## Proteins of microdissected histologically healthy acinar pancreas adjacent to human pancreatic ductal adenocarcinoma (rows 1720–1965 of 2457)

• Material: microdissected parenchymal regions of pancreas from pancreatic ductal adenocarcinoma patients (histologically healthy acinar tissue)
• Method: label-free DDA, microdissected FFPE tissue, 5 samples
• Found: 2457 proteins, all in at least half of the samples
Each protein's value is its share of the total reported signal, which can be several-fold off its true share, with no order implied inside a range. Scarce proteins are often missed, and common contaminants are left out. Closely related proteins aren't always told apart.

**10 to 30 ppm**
ATP-binding cassette sub-family D member 3 (ABCD3); ATP-binding cassette sub-family F member 3 (ABCF3); Lysophosphatidylserine lipase ABHD12 (ABHD12); Abl interactor 1 (ABI1); Isobutyryl-CoA dehydrogenase, mitochondrial (ACAD8); Acyl-coenzyme A thioesterase 9, mitochondrial (ACOT9); Peroxisomal acyl-coenzyme A oxidase 1 (ACOX1); Acyl-coenzyme A synthetase ACSM3, mitochondrial (ACSM3); Actin, aortic smooth muscle (ACTA2); Afadin (AFDN); Afamin (AFM); Activator of 90 kDa heat shock protein ATPase homolog 1 (AHSA1); AH receptor-interacting protein (AIP); Retinal dehydrogenase 2 (ALDH1A2); Succinate-semialdehyde dehydrogenase, mitochondrial (ALDH5A1); Dolichyl-phosphate beta-glucosyltransferase (ALG5); Protein AMBP (AMBP); Ankyrin-3 (ANK3); AP-3 complex subunit sigma-1 (AP3S1); Apolipoprotein C-I (APOC1); MICOS complex subunit MIC26 (APOO); ADP-ribosylation factor GTPase-activating protein 2 (ARFGAP2); Arfaptin-1 (ARFIP1); Rho GTPase-activating protein 18 (ARHGAP18); Beta-arrestin-1 (ARRB1); Arylsulfatase A (ARSA); Ubiquitin-like-conjugating enzyme ATG3 (ATG3).
Sarcoplasmic/endoplasmic reticulum calcium ATPase 3 (ATP2A3); ATPase inhibitor, mitochondrial (ATP5IF1); V-type proton ATPase subunit d 1 (ATP6V0D1); Apoptosis regulator BAX (BAX); Bridging integrator 2 (BIN2); Basigin (BSG); Complement C4-B (C4B); C4b-binding protein alpha chain (C4BPA); Complement component C8 beta chain (C8B); Multifunctional protein CAD (CAD); Calpain small subunit 2 (CAPNS2); Probable cysteine--tRNA ligase, mitochondrial (CARS2); Caspase-3 (CASP3); Copper chaperone for superoxide dismutase (CCS); Monocyte differentiation antigen CD14 (CD14); Protein CDV3 homolog (CDV3); Cell adhesion molecule CEACAM5 (CEACAM5); Complement factor I (CFI); Cingulin (CGN); MICOS complex subunit MIC25 (CHCHD6); Chromodomain-helicase-DNA-binding protein 3 (CHD3); Charged multivesicular body protein 4a (CHMP4A); Charged multivesicular body protein 4b (CHMP4B); Calmin (CLMN); Coatomer subunit gamma-2 (COPG2); COP9 signalosome complex subunit 7a (COPS7A); Alpha-crystallin B chain (CRYAB).
Cystatin-C (CST3); C-terminal-binding protein 2 (CTBP2); Cytochrome b5 type B (CYB5B); Cytochrome P450 20A1 (CYP20A1); m7GpppX diphosphatase (DCPS); ATP-dependent RNA helicase DDX42 (DDX42); Density-regulated protein (DENR); Diablo IAP-binding mitochondrial protein (DIABLO); Dihydrolipoyllysine-residue acetyltransferase component of pyruvate dehydrogenase complex, mitochondrial (DLAT); UDP-N-acetylglucosamine--dolichyl-phosphate N-acetylglucosaminephosphotransferase (DPAGT1); Dipeptidyl peptidase 9 (DPP9); Developmentally-regulated GTP-binding protein 1 (DRG1); Developmentally-regulated GTP-binding protein 2 (DRG2); Dual specificity protein phosphatase 23 (DUSP23); Dynein light chain roadblock-type 1 (DYNLRB1); Selenocysteine-specific elongation factor (EEFSEC); EGF-containing fibulin-like extracellular matrix protein 1 (EFEMP1); Peroxisomal bifunctional enzyme (EHHADH); Eukaryotic translation initiation factor 1b (EIF1B); Eukaryotic translation initiation factor 2A (EIF2A); Translation initiation factor eIF2B subunit beta (EIF2B2); Eukaryotic translation initiation factor 3 subunit K (EIF3K); Elongin-C (ELOC); Gamma-enolase (ENO2); Alpha-endosulfine (ENSA); Endoplasmic reticulum lectin 1 (ERLEC1); Fumarylacetoacetase (FAH).
Protein FAM98B (FAM98B); Four and a half LIM domains protein 3 (FHL3); FK506-binding protein 15 (FKBP15); Peptidyl-prolyl cis-trans isomerase FKBP5 (FKBP5); Ketosamine-3-kinase (FN3KRP); Protein farnesyltransferase/geranylgeranyltransferase type-1 subunit alpha (FNTA); Lysosomal acid glucosylceramidase (GBA1); Golgi-specific brefeldin A-resistance guanine nucleotide exchange factor 1 (GBF1); Guanylate-binding protein 2 (GBP2); Lysophospholipase D GDPD3 (GDPD3); Glutaredoxin-related protein 5, mitochondrial (GLRX5); Guanine nucleotide-binding protein subunit beta-4 (GNB4); Golgin subfamily A member 3 (GOLGA3); Protein GOLM2 (GOLM2); Transmembrane glycoprotein NMB (GPNMB); Growth factor receptor-bound protein 2 (GRB2); Glutathione S-transferase Mu 1 (GSTM1); Guanylate kinase (GUK1); Glycogenin-1 (GYG1); 3-hydroxyanthranilate 3,4-dioxygenase (HAAO); Tyrosine-protein kinase HCK (HCK); Heme-binding protein 2 (HEBP2); Homogentisate 1,2-dioxygenase (HGD); Histamine N-methyltransferase (HNMT); Hypoxanthine-guanine phosphoribosyltransferase (HPRT1); HCLS1-binding protein 3 (HS1BP3); 17-beta-hydroxysteroid dehydrogenase type 2 (HSD17B2).
(3R)-3-hydroxyacyl-CoA dehydrogenase (HSD17B8); Serine protease HTRA2, mitochondrial (HTRA2); Intercellular adhesion molecule 1 (ICAM1); Gamma-interferon-inducible protein 16 (IFI16); Immunoglobulin heavy variable 3-33 (IGHV3-33); Inositol monophosphatase 1 (IMPA1); Inverted formin-2 (INF2); Importin-9 (IPO9); Isochorismatase domain-containing protein 1 (ISOC1); Integrin beta-2 (ITGB2); Integrin beta-4 (ITGB4); Inositol 1,4,5-trisphosphate-gated calcium channel ITPR3 (ITPR3); Kinesin light chain 1 (KLC1); Kallikrein-1 (KLK1); GTPase KRas (KRAS); L-2-hydroxyglutarate dehydrogenase, mitochondrial (L2HGDH); Glutathione S-transferase LANCL1 (LANCL1); Probable D-lactate dehydrogenase, mitochondrial (LDHD); LIM domain only protein 7 (LMO7); Lysophosphatidylcholine acyltransferase 2 (LPCAT2); Lanosterol synthase (LSS); Luc7-like protein 3 (LUC7L3); Protein mago nashi homolog 2 (MAGOHB); Microtubule-associated protein 1B (MAP1B); Dual specificity mitogen-activated protein kinase kinase 2 (MAP2K2); Ensconsin (MAP7); Microtubule-associated protein RP/EB family member 2 (MAPRE2).
Microtubule-associated protein RP/EB family member 3 (MAPRE3); Alpha-1,3-mannosyl-glycoprotein 2-beta-N-acetylglucosaminyltransferase (MGAT1); Transport and Golgi organization protein 1 homolog (MIA3); Mitotic interactor and substrate of PLK1 (MISP); Mannose-6-phosphate isomerase (MPI); Large ribosomal subunit protein bL19m (MRPL19); NADH-ubiquinone oxidoreductase chain 4 (MT-ND4); Metastasis-associated protein MTA2 (MTA2); Bifunctional methylenetetrahydrofolate dehydrogenase/cyclohydrolase, mitochondrial (MTHFD2); MYG1 exonuclease (MYG1); Unconventional myosin-Ie (MYO1E); N-alpha-acetyltransferase 15, NatA auxiliary subunit (NAA15); NEDD8-activating enzyme E1 regulatory subunit (NAE1); Neutral cholesterol ester hydrolase 1 (NCEH1); NADH dehydrogenase [ubiquinone] 1 alpha subcomplex subunit 2 (NDUFA2); NADH dehydrogenase [ubiquinone] 1 beta subcomplex subunit 8, mitochondrial (NDUFB8); NADH dehydrogenase [ubiquinone] 1 beta subcomplex subunit 9 (NDUFB9); NADH dehydrogenase [ubiquinone] flavoprotein 3, mitochondrial (NDUFV3); Serine/threonine-protein kinase Nek9 (NEK9); Cysteine desulfurase (NFS1); NHL repeat-containing protein 2 (NHLRC2); Ribosyldihydronicotinamide dehydrogenase [quinone] (NQO2); Iron-sulfur cluster transfer protein NUBPL (NUBPL); OCIA domain-containing protein 1 (OCIAD1); OCIA domain-containing protein 2 (OCIAD2); Olfactomedin-like protein 1 (OLFML1); Immunoglobulin alpha-2 heavy chain (P0DOX2).
Bifunctional 3'-phosphoadenosine 5'-phosphosulfate synthase 1 (PAPSS1); PEST proteolytic signal-containing nuclear protein (PCNP); PDZ and LIM domain protein 3 (PDLIM3); Prefoldin subunit 5 (PFDN5); ATP-dependent 6-phosphofructokinase, muscle type (PFKM); 14 kDa phosphohistidine phosphatase (PHPT1); Phosphatidylinositol 5-phosphate 4-kinase type-2 alpha (PIP4K2A); PITH domain-containing protein 1 (PITHD1); Phospholipase B-like 1 (PLBD1); Pleckstrin homology domain-containing family O member 2 (PLEKHO2); Plastin-1 (PLS1); Plasmalemma vesicle-associated protein (PLVAP); Plexin domain-containing protein 2 (PLXDC2); Mitochondrial-processing peptidase subunit beta (PMPCB); Protoporphyrinogen oxidase (PPOX); Serine/threonine-protein phosphatase PP1-alpha catalytic subunit (PPP1CA); Lysosomal Pro-X carboxypeptidase (PRCP); cAMP-dependent protein kinase type II-beta regulatory subunit (PRKAR2B); Protein kinase C alpha type (PRKCA); Ribose-phosphate pyrophosphokinase 2 (PRPS2); Phosphoribosyl pyrophosphate synthase-associated protein 2 (PRPSAP2); Proteasome subunit beta type-10 (PSMB10); Proteasome subunit beta type-9 (PSMB9); 26S proteasome non-ATPase regulatory subunit 4 (PSMD4); 26S proteasome non-ATPase regulatory subunit 9 (PSMD9); Proteasome activator complex subunit 3 (PSME3); Proteasome inhibitor PI31 subunit (PSMF1).
Proteasome assembly chaperone 1 (PSMG1); Paraspeckle component 1 (PSPC1); Prostaglandin reductase 1 (PTGR1); Receptor-type tyrosine-protein phosphatase C (PTPRC); Apoptosis-associated speck-like protein containing a CARD (PYCARD); Glycogen phosphorylase, liver form (PYGL); Dihydropteridine reductase (QDPR); Ras-related protein Rab-13 (RAB13); Ras-related protein Rab-32 (RAB32); E3 SUMO-protein ligase RanBP2 (RANBP2); Protein RCC2 (RCC2); Regucalcin (RGN); Mitochondrial Rho GTPase 2 (RHOT2); Rho-associated protein kinase 2 (ROCK2); RNA 3'-terminal phosphate cyclase (RTCA); Reticulon-4 (RTN4); Scaffold attachment factor B1 (SAFB); Specifically androgen-regulated gene protein (SARG); Secretagogin (SCGN); Secernin-2 (SCRN2); Stromal cell-derived factor 2-like protein 1 (SDF2L1); Protein transport protein Sec24A (SEC24A); Protein transport protein Sec24B (SEC24B); Selenide, water dikinase 1 (SEPHS1); Serpin B8 (SERPINB8); Splicing factor 3A subunit 1 (SF3A1); Secreted frizzled-related protein 2 (SFRP2).
Superkiller complex protein 3 (SKIC3); Superkiller complex protein 8 (SKIC8); Structural maintenance of chromosomes protein 3 (SMC3); U2 small nuclear ribonucleoprotein A' (SNRPA1); Sorting nexin-27 (SNX27); Sorting nexin-5 (SNX5); Serine palmitoyltransferase 1 (SPTLC1); Signal transducer and activator of transcription 2 (STAT2); Syntaxin-7 (STX7); Sulfotransferase 1A1 (SULT1A1); TBC1 domain family member 17 (TBC1D17); TBC1 domain family member 24 (TBC1D24); Transcription elongation factor A protein 1 (TCEA1); Treacle protein (TCOF1); Transforming growth factor beta-1-induced transcript 1 protein (TGFB1I1); Talin-2 (TLN2); Transmembrane 9 superfamily member 1 (TM9SF1); Transmembrane emp24 domain-containing protein 3 (TMED3); Transmembrane emp24 domain-containing protein 5 (TMED5); Tropomodulin-3 (TMOD3); Thiopurine S-methyltransferase (TPMT); Cdc42-interacting protein 4 (TRIP10); Tubulin beta-3 chain (TUBB3); Thioredoxin reductase 1, cytoplasmic (TXNRD1); UDP-N-acetylhexosamine pyrophosphorylase (UAP1); Protein unc-45 homolog A (UNC45A); Guanine nucleotide exchange factor VAV2 (VAV2).
Vacuolar protein sorting-associated protein 45 (VPS45); von Willebrand factor A domain-containing protein 1 (VWA1); von Willebrand factor (VWF).